Danio rerio si:dkey-202g17.3 – Si:dkey-202g17.3

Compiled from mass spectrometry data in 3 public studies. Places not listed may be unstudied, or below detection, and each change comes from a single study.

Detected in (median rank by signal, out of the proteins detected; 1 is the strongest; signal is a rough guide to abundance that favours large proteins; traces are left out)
larval trunk; rank 2600 of 5700 (1 study)
larva; rank 3400 of 6000 (1 study)
embryo; rank 5200 of 7700 (1 study)